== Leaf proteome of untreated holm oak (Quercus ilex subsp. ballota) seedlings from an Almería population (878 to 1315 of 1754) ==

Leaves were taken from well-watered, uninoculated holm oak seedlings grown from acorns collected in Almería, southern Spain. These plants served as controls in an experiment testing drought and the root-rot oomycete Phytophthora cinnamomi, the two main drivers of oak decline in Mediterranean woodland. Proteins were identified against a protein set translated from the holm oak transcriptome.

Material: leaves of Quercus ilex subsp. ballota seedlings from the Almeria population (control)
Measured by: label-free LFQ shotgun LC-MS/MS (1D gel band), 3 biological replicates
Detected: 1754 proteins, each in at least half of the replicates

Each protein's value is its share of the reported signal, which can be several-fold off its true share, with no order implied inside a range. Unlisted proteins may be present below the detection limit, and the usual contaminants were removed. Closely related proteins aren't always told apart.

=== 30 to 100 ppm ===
qilexprot_10071asaAnthranilate (qilexprot_10071); qilexprot_10140UGD2UDP-glucose (qilexprot_10140); qilexprot_10250aactAcetyl-CoA (qilexprot_10250); qilexprot_10255prfAPeptide (qilexprot_10255); qilexprot_10305CLPT2ATP-dependent (qilexprot_10305); qilexprot_10385RPL1260S (qilexprot_10385); qilexprot_10401RPL23ALarge (qilexprot_10401); qilexprot_10737gstGlutathione (qilexprot_10737).
qilexprot_10770icdIsocitrate (qilexprot_10770); qilexprot_10782LPA3Protein (qilexprot_10782); qilexprot_10854SAMS-adenosylmethionine (qilexprot_10854); qilexprot_11583NTF2Nuclear (qilexprot_11583); qilexprot_11916rpt326S (qilexprot_11916); qilexprot_12519Os01g0794400Probable (qilexprot_12519); qilexprot_12680At1g19130Putative (qilexprot_12680); qilexprot_12730aspSAspartyl-tRNA (qilexprot_12730).
qilexprot_12738RPN8A26S (qilexprot_12738); qilexprot_12955CSN5ACOP9 (qilexprot_12955); qilexprot_12983acsChalcone (qilexprot_12983); qilexprot_13064menG4-hydroxy-4-methyl-2- (qilexprot_13064); qilexprot_13254LHCA4Chlorophyll (qilexprot_13254); qilexprot_1403At5g61750Germin-like (qilexprot_1403); qilexprot_14071At2g30880At2g30880/F7F1.9 (qilexprot_14071); qilexprot_14097ndbBNADH (qilexprot_14097).
qilexprot_14200amdAFormamidase3.5.1.- (qilexprot_14200); qilexprot_14221Rd2Response (qilexprot_14221); qilexprot_1435At3g26720Alpha-mannosidase (qilexprot_1435); qilexprot_14397CPLD49Saccharopine (qilexprot_14397); qilexprot_14445pfpIIntracellular (qilexprot_14445); qilexprot_14756GAPBGlyceraldehyde-3-phos (qilexprot_14756); qilexprot_14763NFYC9Nuclear (qilexprot_14763); qilexprot_14778PAP4Probable (qilexprot_14778).
qilexprot_14985IIL13-isopropylmalate (qilexprot_14985); qilexprot_1567ESPEpithiospecifier (qilexprot_1567); qilexprot_1569EMB2731ER (qilexprot_1569); qilexprot_16156TBCCTublin (qilexprot_16156); qilexprot_16164glysoja_035310Far (qilexprot_16164); qilexprot_16524oatOrnithine (qilexprot_16524); qilexprot_16551At5g28590DNA-binding (qilexprot_16551); qilexprot_16698PSB28Photosystem (qilexprot_16698).
qilexprot_16762accCAcetyl-CoA (qilexprot_16762); qilexprot_16791ARP1Dormancy-associated (qilexprot_16791); qilexprot_17217ARFADP-ribosylation (qilexprot_17217); qilexprot_17699argJArginine (qilexprot_17699); qilexprot_17949SCPL18Serine (qilexprot_17949); qilexprot_1855asdAspartate-semialdehyde (qilexprot_1855); qilexprot_19463C10DNAJ (qilexprot_19463); qilexprot_19549FOLD2Bifunctional (qilexprot_19549).
qilexprot_19828EFEEFE1.14.11.19 (qilexprot_19828); qilexprot_19888nbp131 (qilexprot_19888); qilexprot_19896PDX2Probable (qilexprot_19896); qilexprot_20047Sb41Porin (qilexprot_20047); qilexprot_20169eh3Epoxide (qilexprot_20169); qilexprot_20195dhpDihydropyrimidinase3.1 (qilexprot_20195); qilexprot_20286At4g39860N-lysine (qilexprot_20286); qilexprot_20545apx1Ascorbate (qilexprot_20545).
qilexprot_20701RGP1Putative (qilexprot_20701); qilexprot_20938SAMS-adenosylmethionine-d (qilexprot_20938); qilexprot_21151Os02g0194200Zinc (qilexprot_21151); qilexprot_21392rf2Putative (qilexprot_21392); qilexprot_22106app2Xaa-Pro (qilexprot_22106); qilexprot_22227surE25'-nucleotidase (qilexprot_22227); qilexprot_22485BCE2Lipoamide (qilexprot_22485); qilexprot_22674Wollemia (qilexprot_22674).
qilexprot_22735PsUrUricase1.7.3.3GO:0009 (qilexprot_22735); qilexprot_22812capAdenylyl (qilexprot_22812); qilexprot_22841hspDHeat (qilexprot_22841); qilexprot_22981PKPyridoxal (qilexprot_22981); qilexprot_23241glgPAlpha-1 (qilexprot_23241); qilexprot_24599CXE1CXE (qilexprot_24599); qilexprot_25090alyALY (qilexprot_25090); qilexprot_25725TCM_042950Translation (qilexprot_25725).
qilexprot_25860Sb01g001480Putative (qilexprot_25860); qilexprot_25905aroEBifunctional (qilexprot_25905); qilexprot_25918phb1Prohibitin-2GO:000130 (qilexprot_25918); qilexprot_26032GLP7Germin-like (qilexprot_26032); qilexprot_26404pr10Major (qilexprot_26404); qilexprot_2641FBN826S (qilexprot_2641); qilexprot_265652MBCD2-methylacyl-CoA (qilexprot_26565); qilexprot_26849CTF2ACTF2A (qilexprot_26849).
qilexprot_26999plpCalcium-binding (qilexprot_26999); qilexprot_27293gnd6-phosphogluconate (qilexprot_27293); qilexprot_27298hsc70Heat (qilexprot_27298); qilexprot_27979SKL2Probable (qilexprot_27979); qilexprot_29187MMK2Mitogen-activated (qilexprot_29187); qilexprot_29241EEF1A1Elongation (qilexprot_29241); qilexprot_29397At3g01590Putative (qilexprot_29397); qilexprot_29442rf2Aldehyde (qilexprot_29442).
qilexprot_29542CHSChalcone (qilexprot_29542); qilexprot_30061BnaC04g29940DBnaC04g29940 (qilexprot_30061); qilexprot_30428BnaC03g66560DBnaC03g66560 (qilexprot_30428); qilexprot_31001At2g37240Thioredoxin-like (qilexprot_31001); qilexprot_31268ISPG4-hydroxy-3-methylbut (qilexprot_31268); qilexprot_32023HISN8Histidinol (qilexprot_32023); qilexprot_32093gutBSorbitol (qilexprot_32093); qilexprot_32382cadCinnamyl-alcohol (qilexprot_32382).
qilexprot_32469SCPL51Serine (qilexprot_32469); qilexprot_32473BnaA03g46100DBnaA03g46100 (qilexprot_32473); qilexprot_32621CXPSerine (qilexprot_32621); qilexprot_32637dlatAcetyltransferase (qilexprot_32637); qilexprot_32861cabChlorophyll (qilexprot_32861); qilexprot_33166GALKGalactokinase2.7.1.6 (qilexprot_33166); qilexprot_33201profProfilin3.2.1.-GO:000 (qilexprot_33201); qilexprot_33498TCM_015079ATP-dependent (qilexprot_33498).
qilexprot_33588GNS1Glucan (qilexprot_33588); qilexprot_33818hdr4-hydroxy-3-methylbut- (qilexprot_33818); qilexprot_34963AGT2Alanine--glyoxylate (qilexprot_34963); qilexprot_35080cshADEAD-box (qilexprot_35080); qilexprot_35275nbp131 (qilexprot_35275); qilexprot_36109gprAldo/keto (qilexprot_36109); qilexprot_36324ccrCinnamoyl-CoA (qilexprot_36324); qilexprot_36374ANATAnthocyanin (qilexprot_36374).
qilexprot_36422DPYSDihydropyrimidinase3. (qilexprot_36422); qilexprot_36491dtcPutative (qilexprot_36491); qilexprot_36577alsAcetolactate (qilexprot_36577); qilexprot_36809grxCGlutaredoxin-31.20.4. (qilexprot_36809); qilexprot_37205Carbonic (qilexprot_37205); qilexprot_37425psb5Proteasome (qilexprot_37425); qilexprot_38326HmgclHydroxymethylglutary (qilexprot_38326); qilexprot_38491NUP35Nuclear (qilexprot_38491).
qilexprot_38720FRY13'(2') (qilexprot_38720); qilexprot_39266GDPD5Glycerophosphodieste (qilexprot_39266); qilexprot_39526EF4EF1Bgamma (qilexprot_39526); qilexprot_39591UXS6UDP-glucuronic (qilexprot_39591); qilexprot_39701gloBPersulfide (qilexprot_39701); qilexprot_397MORF1Multiple (qilexprot_397); qilexprot_3999RD22BURP (qilexprot_3999); qilexprot_40154AKR1Probable (qilexprot_40154).
qilexprot_4025CURT1DProtein (qilexprot_4025); qilexprot_40561MFP1MAR-binding (qilexprot_40561); qilexprot_41051RPT1A26S (qilexprot_41051); qilexprot_4125qorPutative (qilexprot_4125); qilexprot_41799At4g32760ENTH/VHS/GAT (qilexprot_41799); qilexprot_41862opr12-oxophytodienoate (qilexprot_41862); qilexprot_4188FKFBP6-phosphofructo-2-kin (qilexprot_4188); qilexprot_42138fabZ3-hydroxyacyl-[acyl-c (qilexprot_42138).
qilexprot_42216OVA7Serine--tRNA (qilexprot_42216); qilexprot_42359CLKR273-oxoacyl-[acyl-car (qilexprot_42359); qilexprot_42491aarACitrate (qilexprot_42491); qilexprot_4252DFRDihydroflavonol-4-reduc (qilexprot_4252); qilexprot_42596CTPA2Carboxyl-terminal-pr (qilexprot_42596); qilexprot_42605gpm690SNF2 (qilexprot_42605); qilexprot_42720prp3Proline (qilexprot_42720); qilexprot_42731Non-heme (qilexprot_42731).
qilexprot_43085PROCPyrroline-5-carboxyla (qilexprot_43085); qilexprot_43276cab1Chlorophyll (qilexprot_43276); qilexprot_43433NUP54Nuclear (qilexprot_43433); qilexprot_43552GPX8Probable (qilexprot_43552); qilexprot_4373GEK1D-aminoacyl-tRNA (qilexprot_4373); qilexprot_43987FREE1Protein (qilexprot_43987); qilexprot_44010PAC1Proteasome (qilexprot_44010); qilexprot_44471ACO1-aminocyclopropane-1- (qilexprot_44471).
qilexprot_44830pabAAnthranilate (qilexprot_44830); qilexprot_45243At3g03890AT3G03890 (qilexprot_45243); qilexprot_45247WAXYGranule-bound (qilexprot_45247); qilexprot_45286ACOCAconitate (qilexprot_45286); qilexprot_45328trNAD(P)-binding (qilexprot_45328); qilexprot_45542gns2Glucan (qilexprot_45542); qilexprot_45544RPN8A26S (qilexprot_45544); qilexprot_45599glsFGlutamate (qilexprot_45599).
qilexprot_45699SH3P3SH3 (qilexprot_45699); qilexprot_45781GALURD-galacturonate (qilexprot_45781); qilexprot_45819ARP4Actin-related (qilexprot_45819); qilexprot_45838At2g39070At2g39080Putativ (qilexprot_45838); qilexprot_46097NSIAcetyltransferase (qilexprot_46097); qilexprot_46343HGN1Glucan (qilexprot_46343); qilexprot_46529vps4aVacuolar (qilexprot_46529); qilexprot_46770TCPBTCPB2.7.1.150GO:00070 (qilexprot_46770).
qilexprot_47305TATBSec-independent (qilexprot_47305); qilexprot_4740523194FAD-dependent (qilexprot_47405); qilexprot_48085acoLDihydrolipoyl (qilexprot_48085); qilexprot_48094casExtracellular (qilexprot_48094); qilexprot_48367CBP31Serine (qilexprot_48367); qilexprot_48467rpl1450S (qilexprot_48467); qilexprot_48577AKR2BAnkyrin (qilexprot_48577); qilexprot_48621BnaC07g50480DHydroxyproli (qilexprot_48621).
qilexprot_48721PSANPhotosystem (qilexprot_48721); qilexprot_48784cat1Putative (qilexprot_48784); qilexprot_4907RFS2Probable (qilexprot_4907); qilexprot_49154NRPB3DNA-directed (qilexprot_49154); qilexprot_49314degP2-alkenal (qilexprot_49314); qilexprot_49320PPOX1Pyridoxine/pyridoxam (qilexprot_49320); qilexprot_4933GAL1Galactokinase2.7.1.6 (qilexprot_4933); qilexprot_49382IAR4Pyruvate (qilexprot_49382).
qilexprot_49531At4g28706PfkB-like (qilexprot_49531); qilexprot_4991hsp40Heat (qilexprot_4991); qilexprot_50359GSTL3Glutathione (qilexprot_50359); qilexprot_508v1g108798Predicted (qilexprot_508); qilexprot_51807aicNascent (qilexprot_51807); qilexprot_51919STR9Rhodanese-like (qilexprot_51919); qilexprot_52190PAP4Probable (qilexprot_52190); qilexprot_52357nIT4Nitrilase3.5.5.7 (qilexprot_52357).
qilexprot_52734si707103b11bUncharacteriz (qilexprot_52734); qilexprot_52776eef1bElongation (qilexprot_52776); qilexprot_53919RPL2450S (qilexprot_53919); qilexprot_53978At3g46840Cucumisin3.4.21. (qilexprot_53978); qilexprot_54391accBMethylcrotonoyl-CoA (qilexprot_54391); qilexprot_5458Sb03g039990Putative (qilexprot_5458); qilexprot_54668At3g15260Probable (qilexprot_54668); qilexprot_54702metE5-methyltetrahydropte (qilexprot_54702).
qilexprot_54727MDHMalate (qilexprot_54727); qilexprot_54749banAnthocyanidin (qilexprot_54749); qilexprot_54758UBA1ANucleotide-binding (qilexprot_54758); qilexprot_54923PNSB1Photosynthetic (qilexprot_54923); qilexprot_54927At2g27730Uncharacterized (qilexprot_54927); qilexprot_55001DAATD-amino-acid (qilexprot_55001); qilexprot_55017FOLD4Bifunctional (qilexprot_55017); qilexprot_55325RPT4B26S (qilexprot_55325).
qilexprot_55710HACL12-hydroxyacyl-CoA (qilexprot_55710); qilexprot_55776dbp2ATP-dependent (qilexprot_55776); qilexprot_5633GLPKGlycerol (qilexprot_5633); qilexprot_56377pckPhosphoenolpyruvate (qilexprot_56377); qilexprot_56576ebmGlycosyl (qilexprot_56576); qilexprot_56596rpl28Component (qilexprot_56596); qilexprot_56734RPS1730S (qilexprot_56734); qilexprot_57412rmpB3-hexulose-6-phosphat (qilexprot_57412).
qilexprot_58277acoAconitate (qilexprot_58277); qilexprot_58381TRXFThioredoxin (qilexprot_58381); qilexprot_58783MORF9Multiple (qilexprot_58783); qilexprot_58822hUfd1Ubiquitin (qilexprot_58822); qilexprot_5896At1g48530Clone (qilexprot_5896); qilexprot_60392ghr2-hydroxy-3-oxopropion (qilexprot_60392); qilexprot_6047AGAL1Alpha-galactosidase (qilexprot_6047); qilexprot_60481NDHONAD(P)H:plastoquinone (qilexprot_60481).
qilexprot_60619rpl960S (qilexprot_60619); qilexprot_61423PBC1Proteasome (qilexprot_61423); qilexprot_61591ald1Aldehyde (qilexprot_61591); qilexprot_61930vbp1Prefoldin (qilexprot_61930); qilexprot_62010pod3Peroxidase1.11.1.7GO: (qilexprot_62010); qilexprot_62030garL4-hydroxy-2-oxovalera (qilexprot_62030); qilexprot_62428guaBIMP (qilexprot_62428); qilexprot_63096caCarbonic (qilexprot_63096).
qilexprot_63135toc34Translocase (qilexprot_63135); qilexprot_63628hemGProtoporphyrinogen (qilexprot_63628); qilexprot_64383dcpOligopeptidase (qilexprot_64383); qilexprot_64598sf3b4Splicing (qilexprot_64598); qilexprot_64643CYP28Peptidyl-prolyl (qilexprot_64643); qilexprot_64754RPL23A60S (qilexprot_64754); qilexprot_64908m6prNADPH-dependent (qilexprot_64908); qilexprot_64933At4g31200At4g31200GO:0006 (qilexprot_64933).
qilexprot_65074SNRNP40U5 (qilexprot_65074); qilexprot_65187umpsZgc:557024.1.1.23 (qilexprot_65187); qilexprot_65479EDM1AtSGT1a3.1.3.16GO:001 (qilexprot_65479); qilexprot_65691cfaCyclopropane (qilexprot_65691); qilexprot_65760LYSA2Diaminopimelate (qilexprot_65760); qilexprot_6609DHBKPutative (qilexprot_6609); qilexprot_66608glr1GlutaredoxinGO:003115 (qilexprot_66608); qilexprot_66834Myg1Metal-dependent (qilexprot_66834).
qilexprot_67175PNSB3Photosynthetic (qilexprot_67175); qilexprot_67488fabDMalonyl-CoA:ACP (qilexprot_67488); qilexprot_67533PNSL1Photosynthetic (qilexprot_67533); qilexprot_67856SIR1Sulfite (qilexprot_67856); qilexprot_6803SelHBnaA08g12540D (qilexprot_6803); qilexprot_68092garR2-hydroxy-3-oxopropio (qilexprot_68092); qilexprot_68238At4g15545Uncharacterized (qilexprot_68238); qilexprot_68387ALAAT2Alanine (qilexprot_68387).
qilexprot_6838PAG1Proteasome (qilexprot_6838); qilexprot_68538lar(+)-pinoresinol (qilexprot_68538); qilexprot_68648rcaRubisco (qilexprot_68648); qilexprot_69478gatAAmidase1.3.1.- (qilexprot_69478); qilexprot_69592At5g11910Alpha/beta-Hydro (qilexprot_69592); qilexprot_70327At2g43945BnaC03g24580D (qilexprot_70327); qilexprot_70402psbAPhotosystem (qilexprot_70402); qilexprot_70485GIF3GRF1-interacting (qilexprot_70485).
qilexprot_70605BGAL8Beta-galactosidase (qilexprot_70605); qilexprot_70830RPLMLarge (qilexprot_70830); qilexprot_70917cuyAPutative (qilexprot_70917); qilexprot_71366PHB3Prohibitin-3 (qilexprot_71366); qilexprot_71547pgkPhosphoglycerate (qilexprot_71547); qilexprot_7162DHDPS24-hydroxy-tetrahydro (qilexprot_7162); qilexprot_7195dnaJChaperone (qilexprot_7195); qilexprot_72611CLPP6ATP-dependent (qilexprot_72611).
qilexprot_7264AIM1Glyoxysomal (qilexprot_7264); qilexprot_7350U2B''U2 (qilexprot_7350); qilexprot_7355fahd1Acylpyruvase (qilexprot_7355); qilexprot_73997RPT5A26S (qilexprot_73997); qilexprot_74049DSK2BUbiquitin (qilexprot_74049); qilexprot_74244AXS2UDP-apiose/xylose (qilexprot_74244); qilexprot_74307dmdA3-isopropylmalate (qilexprot_74307); qilexprot_74712EFTSElongation (qilexprot_74712).
qilexprot_74824AIG2Protein (qilexprot_74824); qilexprot_74876puoPutrescine (qilexprot_74876); qilexprot_74973hsp60Heat (qilexprot_74973); qilexprot_75183GRGlutathione (qilexprot_75183); qilexprot_75388phb1Prohibitin-2GO:000130 (qilexprot_75388); qilexprot_75709PURU1Formyltetrahydrofola (qilexprot_75709); qilexprot_76601fasDihydropteroate (qilexprot_76601); qilexprot_77124bglBeta-1 (qilexprot_77124).
qilexprot_77762purAAdenylosuccinate (qilexprot_77762); qilexprot_7820iah1GDSL (qilexprot_7820); qilexprot_78213psaBPhotosystem (qilexprot_78213); qilexprot_78220psaAPhotosystem (qilexprot_78220); qilexprot_78419aodDAcetylornithine (qilexprot_78419); qilexprot_7851pgkPhosphoglycerate (qilexprot_7851); qilexprot_78705rps240S (qilexprot_78705); qilexprot_78826UGT95B1Glycosyltransferas (qilexprot_78826).
qilexprot_78873clpPATP-dependent (qilexprot_78873); qilexprot_78998At1g23180Armadillo/beta-c (qilexprot_78998); qilexprot_7960AKR1Probable (qilexprot_7960); qilexprot_79649RBP45Polyadenylate-bindin (qilexprot_79649); qilexprot_8196Sb03g040680Putative (qilexprot_8196); qilexprot_8300trpCIndole-3-glycerol (qilexprot_8300); qilexprot_8618oec?Methanol (qilexprot_8618); qilexprot_9762NUP98ANuclear (qilexprot_9762).
qilexprot_9833PLSP1Chloroplast (qilexprot_9833); qilexprot_9866ZFN1Zinc (qilexprot_9866); qilexprot_9918ssrAlcohol (qilexprot_9918).

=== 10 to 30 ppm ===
qilexprot_11135fal1ATP-dependent (qilexprot_11135); qilexprot_11499pfdn2Prefoldin (qilexprot_11499); qilexprot_11865MPT2Mitochondrial (qilexprot_11865); qilexprot_12969COQ6Ubiquinone (qilexprot_12969); qilexprot_13571sbt1Subtilisin-like (qilexprot_13571); qilexprot_13780PNSL3Photosynthetic (qilexprot_13780); qilexprot_14036pco148714(246)Trigger (qilexprot_14036); qilexprot_15059VIKVH1-interacting (qilexprot_15059); qilexprot_1520pcrNADPH-protochlorophylli (qilexprot_1520); qilexprot_15237rl760S (qilexprot_15237); qilexprot_17186PROSCProline (qilexprot_17186); qilexprot_19345BnaA07g32790DBnaA07g32790 (qilexprot_19345); qilexprot_19360Sb04g020490Putative (qilexprot_19360); qilexprot_19882AHL3'(2') (qilexprot_19882); qilexprot_19927KDSB3-deoxy-manno-octulos (qilexprot_19927); qilexprot_21296glr2Glutaredoxin (qilexprot_21296); qilexprot_2218STR11Rhodanese-like (qilexprot_2218); qilexprot_2223glysoja_025196Rhodanese/ce (qilexprot_2223); qilexprot_22317PAC1Proteasome (qilexprot_22317); qilexprot_23115leaLate (qilexprot_23115).
qilexprot_2417rps1640S (qilexprot_2417); qilexprot_25809CHICHI5.5.1.6GO:0009813 (qilexprot_25809); qilexprot_26064sad1Sinapyl (qilexprot_26064); qilexprot_2955FHA14At2g21530GO:0009570 (qilexprot_2955); qilexprot_30627At3g09960Calcineurin-like (qilexprot_30627); qilexprot_31463At1g44835YbaK/aminoacyl-t (qilexprot_31463); qilexprot_31590AG118Acetylornithine (qilexprot_31590); qilexprot_32801cuAOAmine (qilexprot_32801); qilexprot_32813At5g07020Proline-rich (qilexprot_32813); qilexprot_32827KAS (qilexprot_32827); qilexprot_32831fabZ3-hydroxyacyl-[acyl-c (qilexprot_32831); qilexprot_32969purHBifunctional (qilexprot_32969); qilexprot_33249frk1Fructokinase2.7.1.4GO (qilexprot_33249); qilexprot_3333PRI2Beta-glucosidase (qilexprot_3333); qilexprot_34987bub3Mitotic (qilexprot_34987); qilexprot_35486PTSTProtein (qilexprot_35486); qilexprot_35697purHPhosphoribosylaminoim (qilexprot_35697); qilexprot_36063frrRRFGO:0006412 (qilexprot_36063); qilexprot_3663pfk6-phosphofructokinase (qilexprot_3663); qilexprot_37697axsUDP-D-apiose/UDP-D-xyl (qilexprot_37697).
qilexprot_38612PTAC5At4g13670GO:0006457p (qilexprot_38612); qilexprot_38629cpn10Chloroplast (qilexprot_38629); qilexprot_38731RPS10A40S (qilexprot_38731); qilexprot_38867CRR6Chlororespiratory (qilexprot_38867); qilexprot_38882RPS1540S (qilexprot_38882); qilexprot_402RPS3A40S (qilexprot_402); qilexprot_40427clpPATP-dependent (qilexprot_40427); qilexprot_41607Os02g0194200Zinc (qilexprot_41607); qilexprot_4538HSP70Heat (qilexprot_4538); qilexprot_45514MEMO1Protein (qilexprot_45514); qilexprot_45669rbm22Pre-mRNA-splicing (qilexprot_45669); qilexprot_46405AGD5Probable (qilexprot_46405); qilexprot_49595nudCNuclear (qilexprot_49595); qilexprot_49600CPAN-carbamoylputrescine (qilexprot_49600); qilexprot_50051sdh2Succinate (qilexprot_50051); qilexprot_50315ECHIAProbable (qilexprot_50315); qilexprot_50316PMKPhosphomevalonate (qilexprot_50316); qilexprot_50391abcYAdenosylhomocysteinas (qilexprot_50391); qilexprot_50604DRP1EDynamin-related (qilexprot_50604); qilexprot_50638MSRB5Peptide (qilexprot_50638).
qilexprot_51699hir4Hypersensitive (qilexprot_51699); qilexprot_51812DBPRemorinGO:0006810 (qilexprot_51812); qilexprot_5220dlst2-oxoglutarate (qilexprot_5220); qilexprot_52444PAP8Probable (qilexprot_52444); qilexprot_53543RIDAReactive (qilexprot_53543); qilexprot_53807HISN7Bifunctional (qilexprot_53807); qilexprot_5472DBPRemorinGO:0007267 (qilexprot_5472); qilexprot_54966kb1Putative (qilexprot_54966); qilexprot_55698At5g63970Putative (qilexprot_55698); qilexprot_56354gstThioredoxin (qilexprot_56354); qilexprot_56434CPCysteine (qilexprot_56434); qilexprot_56656MTSProbable (qilexprot_56656); qilexprot_57636NLP2Nitrilase-like (qilexprot_57636); qilexprot_58200RPL28C60S (qilexprot_58200); qilexprot_58419crtHCarotenoid (qilexprot_58419); qilexprot_58429abaHAbscisic (qilexprot_58429); qilexprot_58459mmsAMethylmalonate-semial (qilexprot_58459); qilexprot_58670PRN2Pirin-like (qilexprot_58670); qilexprot_58866sarsSeryl-tRNA (qilexprot_58866); qilexprot_58903BGAL9Beta-galactosidase (qilexprot_58903).
qilexprot_59282talTransaldolase2.2.1.2GO (qilexprot_59282); qilexprot_59296SCPL20Serine (qilexprot_59296); qilexprot_60042At5g53330Proline-rich (qilexprot_60042); qilexprot_60372SAMS-adenosylmethionine-d (qilexprot_60372); qilexprot_61110At2g44310Calcium-binding (qilexprot_61110); qilexprot_61723rsgBZIP (qilexprot_61723); qilexprot_61845SUI1Translation (qilexprot_61845); qilexprot_61848DIR3Disease (qilexprot_61848); qilexprot_62470TCTPTranslationally-contr (qilexprot_62470); qilexprot_63727pdx1Pdx14.3.3.6 (qilexprot_63727); qilexprot_63803AOMTCaffeoyl-CoA (qilexprot_63803); qilexprot_63891IMPL1Inositol (qilexprot_63891); qilexprot_64242VIP2Probable (qilexprot_64242); qilexprot_64254aroC5-enolpyruvylshikimat (qilexprot_64254); qilexprot_64255At5g45170At5g45170GO:0015 (qilexprot_64255); qilexprot_64331RPN626S (qilexprot_64331); qilexprot_6516ip1Soluble (qilexprot_6516); qilexprot_65917CURT1AProtein (qilexprot_65917); qilexprot_67047KASIIKetoacyl-ACP (qilexprot_67047); qilexprot_67087BnaA01g04430DBnaA01g04430 (qilexprot_67087).
qilexprot_67514pgdhD-3-phosphoglycerate (qilexprot_67514); qilexprot_68069MYB9MYB (qilexprot_68069); qilexprot_68268AMI1Amidase (qilexprot_68268); qilexprot_68322NOLChlorophyll (qilexprot_68322); qilexprot_68408cpr2Cysteine (qilexprot_68408); qilexprot_68670hpd4-hydroxyphenylpyruvat (qilexprot_68670); qilexprot_68920AIHAgmatine (qilexprot_68920); qilexprot_68980TCM_034840RNA-binding (qilexprot_68980); qilexprot_69671PITHD1Duf1000-domain-cont (qilexprot_69671); qilexprot_69683CAR5ADP-ribosylation (qilexprot_69683); qilexprot_70865fabG3-ketoacyl-ACP (qilexprot_70865); qilexprot_7091nabpKH (qilexprot_7091); qilexprot_73368IGPSIndole-3-glycerol (qilexprot_73368); qilexprot_74143ASP1Aspartate (qilexprot_74143); qilexprot_74221RH37DEAD-box (qilexprot_74221); qilexprot_74488Os03g0109700Expressed (qilexprot_74488); qilexprot_74625h2AHistone (qilexprot_74625); qilexprot_7482orfOrf (qilexprot_7482); qilexprot_74965SRC2Soybean (qilexprot_74965); qilexprot_75824BCAT3Branched-chain-amino (qilexprot_75824).
qilexprot_76090cit1Citrate (qilexprot_76090); qilexprot_77221clpPATP-dependent (qilexprot_77221); qilexprot_77361cgtAGTPase (qilexprot_77361); qilexprot_77614MVD1Diphosphomevalonate (qilexprot_77614); qilexprot_77629hddc2Hydrolase-HD (qilexprot_77629); qilexprot_78167MORF2Multiple (qilexprot_78167); qilexprot_78294hsp70HSP701.3.1.74 (qilexprot_78294); qilexprot_78551RPS19A40S (qilexprot_78551); qilexprot_8099bchMMagnesium (qilexprot_8099); qilexprot_8871AGD2Probable (qilexprot_8871); qilexprot_9888xylBXylulose (qilexprot_9888).